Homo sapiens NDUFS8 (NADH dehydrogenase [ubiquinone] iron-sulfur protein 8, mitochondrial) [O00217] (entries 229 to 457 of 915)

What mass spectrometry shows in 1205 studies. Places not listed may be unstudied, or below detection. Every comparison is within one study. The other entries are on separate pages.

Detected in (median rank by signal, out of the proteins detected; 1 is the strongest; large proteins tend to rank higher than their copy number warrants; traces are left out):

- A549 cells (Homo sapiens with Human adenovirus C serotype 5); no. 1600 of 5600 (1 study)
- epithelial cells; no. 1100 of 2900 (1 study)
- HaCaT cells; no. 1500 of 4900 (6 studies, 350 to 3000)
- adipose-derived stem cells; no. 1200 of 3100 (1 study)
- Burkitt lymphoma tumor; no. 1500 of 4900 (1 study)
- sperm; no. 1400 of 4500 (6 studies, 530 to 2300)
- neural stem cells; no. 2000 of 8400 (2 studies, 1700 to 2300)
- skull bone marrow; no. 1400 of 4300 (1 study)
- HepAD38 cells; no. 1400 of 4400 (1 study)
- 293T cells (Homo sapiens with Severe acute respiratory syndrome coronavirus 2); no. 1900 of 7600 (1 study)
- cholangiocytes; no. 1900 of 7500 (1 study)
- enteroids; no. 1700 of 6300 (1 study)
- dermal microvascular endothelial cells; no. 1800 of 6700 (2 studies, 680 to 2900)
- amniotic fluid cells; no. 1100 of 2700 (1 study)
- AML blasts; no. 1700 of 5800 (2 studies, 1600 to 1700)
- A549-hACE2 cells; no. 1800 of 6700 (1 study)
- 293T cells; no. 1600 of 5400 (2 studies, 1400 to 1800)
- A549 cells (Homo sapiens with Influenza A virus); no. 1900 of 7100 (4 studies, 840 to 2000)
- SH-SY5Y cells; no. 1900 of 7500 (12 studies, middle half 1300 to 2500)
- glioblastoma stem cells; no. 1200 of 2900 (2 studies, 860 to 1500)
- HL-60 cells; no. 1700 of 5700 (3 studies, 1300 to 2200)
- Ewing sarcoma xenograft tumors (Homo sapiens with Mus musculus); no. 1700 of 5600 (1 study)
- Calu-3 cells (Homo sapiens with Severe acute respiratory syndrome coronavirus 2); no. 1900 of 7400 (4 studies, 1300 to 2900)
- Huh7 cells (Homo sapiens with Severe acute respiratory syndrome coronavirus 2); no. 1700 of 5900 (2 studies, 1600 to 1800)
- subcutaneous adipose tissue; no. 1400 of 3900 (3 studies, 250 to 1600)
- DKFZ-BT40 cells; no. 1700 of 5600 (1 study)
- LP-1 cells; no. 2000 of 8100 (1 study)
- umbilical vein endothelial cells; no. 1700 of 5600 (4 studies, 1300 to 2500)
- DU145 cells; no. 1800 of 6200 (2 studies, 1500 to 2000)
- MCF-7 cells; no. 1600 of 4800 (28 studies, middle half 1400 to 2500)
- olfactory neuroepithelial cells; no. 1200 of 2900 (1 study)
- OCI-Ly1 cells; no. 2000 of 7900 (1 study)
- cytotrophoblast progenitor cells; no. 1200 of 2900 (1 study)
- hepatocyte spheroids; no. 1300 of 3200 (3 studies, 990 to 1400)
- appendix; no. 1000 of 2000 (1 study)
- liver; no. 1600 of 4700 (19 studies, middle half 1200 to 1700)
- tonsil; no. 1400 of 3600 (2 studies, 1000 to 1700)
- aortic smooth muscle cells; no. 1600 of 5300 (1 study)
- LS180 cells; no. 2400 of 11000 (1 study)
- NB1 cells; no. 2100 of 8300 (2 studies, 970 to 3200)
- neural progenitor cells; no. 1900 of 7300 (3 studies, 1700 to 2000)
- SK-MEL-147 cells; no. 2000 of 8000 (1 study)
- skin fibroblasts; no. 1500 of 4400 (7 studies, 590 to 1900)
- high-grade glioma; no. 1500 of 4600 (1 study)
- OPM-2 cells; no. 2100 of 8100 (1 study)
- JJN-3 cells; no. 2100 of 8400 (1 study)
- monocyte-derived macrophages; no. 1600 of 5000 (8 studies, middle half 1400 to 2200)
- skin-derived mast cells; no. 1500 of 4100 (1 study)
- DKFZ-BT66 cells; no. 1700 of 5700 (1 study)
- pancreatic duct-like organoids; no. 1700 of 5200 (2 studies, 1500 to 1800)
- monocyte-derived mature dendritic cells (Homo sapiens with Human alphaherpesvirus 1); no. 1400 of 3900 (1 study)
- pancreas; no. 1500 of 4400 (4 studies, 1400 to 2800)
- OE33 cells; no. 1700 of 5500 (1 study)
- H4 cells; no. 1700 of 5100 (1 study)
- JHOC-5 cells; no. 1900 of 6900 (2 studies, 1800 to 2100)
- colon organoids; no. 1700 of 5400 (2 studies, 1300 to 2100)
- gastric cancer cell lines; no. 2000 of 7500 (1 study)
- kidney tubular epithelial cells; no. 2200 of 9200 (1 study)
- MNT-1 cells; no. 1800 of 5800 (2 studies, 1300 to 2200)
- RERF-LC-KJ cells; no. 1300 of 3300 (1 study)
- CuFi-5 cells; no. 1400 of 3700 (1 study)
- SK-N-BE(2) cells; no. 1900 of 6600 (2 studies, 1600 to 2200)
- meibomian gland carcinoma cells; no. 1400 of 3800 (1 study)
- UM-UC-3 cells; no. 1700 of 5200 (1 study)
- A549-hACE2 cells (Homo sapiens with Severe acute respiratory syndrome coronavirus 2); no. 1900 of 6700 (1 study)
- pancreatic islets; no. 1800 of 5800 (2 studies, 520 to 3100)
- teratoma; no. 1400 of 3400 (1 study)
- bone marrow mesenchymal stromal cells; no. 1600 of 4800 (2 studies, 1200 to 2100)
- epidermal keratinocytes; no. 1200 of 2600 (2 studies, 830 to 1600)
- colon; no. 1600 of 4400 (5 studies, 1000 to 2700)
- pelvis; no. 1800 of 5400 (1 study)
- neurons; no. 1800 of 5800 (1 study)
- mitral valve; no. 1300 of 3000 (1 study)
- breast; no. 1800 of 5900 (3 studies, 1300 to 3200)
- SK-MEL-2 cells; no. 1900 of 6600 (1 study)
- RD cells; no. 2100 of 7700 (2 studies)
- rectal cancer; no. 1500 of 4000 (1 study)
- liver spheroids; no. 1500 of 3700 (2 studies, 760 to 2200)
- HGEK-16 gingival keratinocytes (Homo sapiens with Aggregatibacter actinomycetemcomitans); no. 1400 of 3300 (1 study)
- CD34+ hematopoietic stem/progenitor cells; no. 2000 of 7000 (1 study)
- NBL-S cells; no. 1500 of 3900 (1 study)
- breast tumor; no. 1400 of 3200 (5 studies, 980 to 2800)
- induced pluripotent stem cells; no. 2100 of 7300 (17 studies, middle half 1400 to 2700)
- SiHa cells; no. 920 of 1400 (1 study)
- placenta; no. 1100 of 2000 (2 studies, 680 to 1500)
- UMRC-2 cells; no. 1200 of 2400 (1 study)
- dermal fibroblasts; no. 1900 of 5800 (7 studies, 1200 to 3700)
- HSMM-C3 cells; no. 1600 of 4100 (1 study)
- astrocytes; no. 1700 of 4800 (2 studies, 1500 to 1800)
- H1688 cells; no. 1100 of 2200 (1 study)
- urinary bladder; no. 1700 of 4600 (1 study)
- colon mucosa; no. 1500 of 3700 (4 studies, 1200 to 1600)
- Jurkat cells; no. 2000 of 6500 (14 studies, middle half 1800 to 2400)
- esophagus; no. 1500 of 3400 (5 studies, 1000 to 3500)
- HCC1937 cells; no. 1600 of 4100 (1 study)
- prostate; no. 1700 of 4700 (2 studies, 1400 to 2000)
- HAP1 cells; no. 2100 of 7000 (11 studies, middle half 1500 to 2500)
- OMM2.3 cells; no. 1400 of 3300 (1 study)
- NCI-H1975 cells; no. 1900 of 5500 (2 studies, 1800 to 1900)
- Ramos cells; no. 1800 of 5400 (4 studies, 1600 to 2100)
- brainstem; no. 1600 of 4000 (1 study)
- glioblastoma cells; no. 1800 of 5000 (6 studies, 370 to 3300)
- SW480 cells; no. 2100 of 6900 (7 studies, 1300 to 3600)
- BT-549 cells; no. 1900 of 5900 (4 studies, 1600 to 2900)
- SW1463 cells; no. 2400 of 8600 (1 study)
- visceral adipose tissue; no. 1200 of 2300 (1 study)
- low-density neutrophils; no. 1500 of 3200 (1 study)
- PeTa cells; no. 1500 of 3700 (1 study)
- T cells; no. 1500 of 3300 (4 studies, 630 to 2400)
- Purkinje cells; no. 1500 of 3400 (1 study)
- keratinocytes; no. 1700 of 4200 (5 studies, 1300 to 2400)
- ileum; no. 1500 of 3500 (1 study)
- anus; no. 1300 of 2600 (1 study)
- iPSC-derived podocytes; no. 1500 of 3400 (1 study)
- kidney organoids; no. 1600 of 3800 (2 studies, 780 to 2400)
- blastocyst; no. 2000 of 5800 (1 study)
- B cells; no. 1800 of 4900 (2 studies, 1600 to 2000)
- OVSAHO cells; no. 1800 of 5000 (1 study)
- Panc-1 cells; no. 2100 of 6600 (5 studies, 640 to 3200)
- CD8+ T cells; no. 1400 of 2800 (2 studies, 1200 to 1600)
- naive T cells; no. 1900 of 5400 (1 study)
- BeWo b30 cells; no. 1600 of 4000 (1 study)
- SCC-25 cells; no. 1500 of 3300 (1 study)
- Hs 578T cells; no. 2000 of 5800 (1 study)
- LX-2 cells; no. 2200 of 7300 (2 studies, 1500 to 2900)
- Huh1 cells; no. 2000 of 5900 (2 studies, 1600 to 2400)
- conventional CD4+ T cells; no. 1400 of 3000 (1 study)
- low-grade serous ovarian carcinoma cell lines; no. 1900 of 5500 (1 study)
- pluripotent stem cells; no. 2000 of 5600 (1 study)
- trigeminal ganglion; no. 1300 of 2300 (1 study)
- CD3+ T cells; no. 1500 of 3100 (1 study)
- regulatory T cells; no. 1500 of 3100 (1 study)
- dermal lymphatic endothelial cells; no. 1800 of 4600 (1 study)
- HGEK-16 gingival keratinocytes (Homo sapiens with Aggregatibacter aphrophilus); no. 1500 of 3300 (1 study)
- ovarian tumor; no. 2300 of 7300 (3 studies, 1100 to 2600)
- HUVEC-CS cells; no. 2100 of 5900 (1 study)
- epidermis; no. 1300 of 2400 (2 studies, 860 to 1800)
- HBEC3-KT cells; no. 1800 of 4600 (1 study)
- HEK293T cells (Homo sapiens with Severe acute respiratory syndrome coronavirus 2); no. 1900 of 5200 (1 study)
- sputum; no. 1400 of 2600 (1 study)
- iPSC-derived astrocytes (Homo sapiens with JC polyomavirus); no. 2300 of 7600 (1 study)
- ascending colon; no. 1300 of 2300 (1 study)
- MO3.13 cells; no. 1300 of 2400 (2 studies, 580 to 2100)
- iPSC-derived cardiac cells; no. 2200 of 6800 (1 study)
- CD8+ CAR-T cells; no. 2200 of 6400 (1 study)
- iPSC-derived neurons; no. 2200 of 6800 (6 studies, 810 to 4700)
- ChiPS4 cells; no. 1700 of 3900 (1 study)
- valve interstitial cells; no. 2400 of 7600 (1 study)
- stem cell-derived cardiomyocyte aggregates; no. 1700 of 4000 (1 study)
- T2 cells; no. 1900 of 4700 (1 study)
- memory T cells; no. 2000 of 5500 (1 study)
- 22Rv1 cells; no. 2000 of 5200 (7 studies, 1000 to 3300)
- BT40 cells; no. 1900 of 4600 (1 study)
- lung; no. 2000 of 5300 (6 studies, 1500 to 3600)
- pericytes; no. 2200 of 6500 (1 study)
- LS1034 cells; no. 2400 of 7900 (1 study)
- organotypic epidermis; no. 2200 of 6700 (1 study)
- metastatic tumor; no. 1200 of 2100 (1 study)
- iPSC-derived microglia; no. 2200 of 6500 (3 studies, 1900 to 3800)
- SW1990 cells; no. 2300 of 7000 (1 study)
- HGEK-16 gingival keratinocytes (Homo sapiens with Aggregatibacter aphrophilus with Aggregatibacter actinomycetemcomitans); no. 1600 of 3300 (1 study)
- SK-OV-3 cells; no. 1900 of 4800 (3 studies, 1500 to 2000)
- SNU-387 cells; no. 2200 of 6300 (2 studies, 1500 to 2900)
- exocrine pancreas parenchyma; no. 1400 of 2500 (1 study)
- Caco-2 cells; no. 2000 of 5200 (3 studies, 1900 to 2700)
- SNU-C5 cells (Homo sapiens with Escherichia coli); no. 2600 of 9100 (1 study)
- induced hepatocytes; no. 2100 of 5900 (1 study)
- HFFF-TERT fibroblasts (Homo sapiens with Human betaherpesvirus 5); no. 2300 of 7000 (2 studies, 2100 to 2600)
- synovial fibroblasts; no. 1800 of 4100 (2 studies, 1300 to 2200)
- Huh7 cells (Homo sapiens with MERS coronavirus); no. 2300 of 6900 (1 study)
- peripheral blood mononuclear cells; no. 2200 of 6100 (4 studies, 1700 to 2400)
- iPSC-derived neural cells; no. 2500 of 8300 (1 study)
- BJ-5ta cells; no. 2200 of 6400 (1 study)
- 451Lu cells; no. 1800 of 4000 (1 study)
- olfactory bulb; no. 1500 of 3000 (2 studies, 980 to 2100)
- HCT116 cells; no. 2100 of 5400 (29 studies, middle half 1800 to 2400)
- placental villi (Homo sapiens with Zika virus); no. 1600 of 3200 (1 study)
- HGEK-16 gingival keratinocytes; no. 1600 of 3100 (1 study)
- monocytes; no. 1600 of 3400 (2 studies, 1400 to 1900)
- A549 cells (Homo sapiens with Influenza B virus); no. 2000 of 5300 (1 study)
- iPSC-derived retinal pigment epithelium; no. 2400 of 7600 (1 study)
- pancreatic tumor; no. 2600 of 8200 (2 studies, 2100 to 3000)
- MRC-5 cells; no. 2200 of 5900 (1 study)
- MIA PaCa-2 cells; no. 2000 of 5200 (12 studies, middle half 1400 to 2800)
- embryonic stem cells; no. 2400 of 7100 (6 studies, 1300 to 3600)
- MDA-MB-231 cells; no. 1900 of 4700 (26 studies, middle half 1500 to 2300)
- hCMEC/D3 cells; no. 2100 of 5500 (2 studies, 1200 to 3000)
- SaOS-2 cells; no. 2400 of 7000 (1 study)
- NCI-H292 cells; no. 1300 of 2000 (1 study)
- WM239A cells; no. 2400 of 7200 (1 study)
- OCI-AML2 cells; no. 2100 of 5200 (2 studies, 1500 to 2600)
- bronchial epithelial cells; no. 1700 of 3700 (1 study)
- monocytes (Homo sapiens with Zika virus); no. 1500 of 2800 (1 study)
- brain microvascular endothelial cells; no. 2000 of 4900 (5 studies, 1600 to 2600)
- skin mast cells; no. 1500 of 2900 (1 study)
- SIG-M5 cells; no. 2200 of 5800 (1 study)
- SNU-C5 cells; no. 2600 of 8000 (1 study)
- NCI-H2030 cells; no. 2200 of 5600 (2 studies, 2100 to 2200)
- VL-17A cells; no. 2200 of 6100 (1 study)
- LM3 cells; no. 2100 of 5300 (1 study)
- patient-derived glioblastoma cells; no. 1800 of 4100 (1 study)
- placental villi; no. 1600 of 3200 (1 study)
- HEK293A cells; no. 1900 of 4400 (1 study)
- lung tumor; no. 2000 of 4700 (5 studies, 1100 to 2300)
- SK-N-SH cells; no. 1700 of 3300 (1 study)
- MRC-5 cells (Homo sapiens with Simian adenovirus Y25 with Severe acute respiratory syndrome coronavirus 2); no. 2200 of 5900 (1 study)
- platelets; no. 1700 of 3500 (3 studies, 1700 to 2500)
- EA.hy926 cells; no. 2600 of 7900 (2 studies, 2100 to 3000)
- IMR-32 cells; no. 1600 of 3200 (1 study)
- SET-2 cells; no. 2200 of 5900 (1 study)
- SW620 cells; no. 2400 of 6500 (5 studies, 760 to 2900)
- myotubes; no. 1800 of 3700 (2 studies, 670 to 2900)
- oral squamous cell carcinoma; no. 2000 of 4600 (1 study)
- A375 cells; no. 2300 of 6000 (13 studies, middle half 1800 to 2500)
- A549-ACE2 cells (Homo sapiens with Severe acute respiratory syndrome-related coronavirus); no. 2200 of 5700 (1 study)
- femoral artery; no. 1800 of 3600 (1 study)
- 143B cells; no. 2000 of 4500 (1 study)
- brown adipocytes; no. 1600 of 3100 (1 study)
- telencephalic organoids; no. 2300 of 5900 (1 study)
- HFF-1 cells; no. 2200 of 5400 (3 studies, 1300 to 2600)
- double-positive cells; no. 2200 of 5800 (1 study)
- Caco-2 cells (Homo sapiens with Severe acute respiratory syndrome coronavirus 2); no. 2100 of 4900 (3 studies, 2100 to 2800)
- SUP-T1 cells; no. 1500 of 2700 (2 studies, 1100 to 2000)
- Ewing sarcoma cells; no. 2500 of 7300 (1 study)
- cortical organoids; no. 2100 of 4900 (4 studies, 1500 to 3200)
- chronic lymphocytic leukemia cells; no. 1800 of 3800 (3 studies, 1600 to 2000)
- head and neck squamous cell carcinoma tumor; no. 2900 of 9200 (1 study)
- podocytes; no. 1500 of 2400 (1 study)
- ACH-3P cells; no. 1500 of 2600 (1 study)